# Bos taurus TMBIM1 – PP1201 protein [Q6QRN7]

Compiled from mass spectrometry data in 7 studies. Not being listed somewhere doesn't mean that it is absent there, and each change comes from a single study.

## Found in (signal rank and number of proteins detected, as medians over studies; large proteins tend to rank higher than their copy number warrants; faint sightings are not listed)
milk somatic cells	#150 of 1500 (1 study)
milk	#270 of 400 (1 study)
sour cream (microbial community with Bos taurus)	#270 of 400 (1 study)
myoblasts	#1300 of 4800 (1 study)
Brie cheese (microbial community with Bos taurus)	#880 of 1400 (1 study)
granulosa cells	#1600 of 4100 (1 study)
kidney	#3400 of 5200 (1 study)

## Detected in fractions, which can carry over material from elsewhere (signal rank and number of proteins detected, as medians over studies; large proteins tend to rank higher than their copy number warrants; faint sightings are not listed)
seminal plasma, extracellular vesicles	#43 of 1800 (1 study)
milk, extracellular vesicles	#55 of 500 (1 study)

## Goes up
primary bovine myoblast lines derived from skeletal muscle and expanded in culture | conventional differentiation medium vs undifferentiated myoblasts in myoblast medium | 2.3-fold (n=2)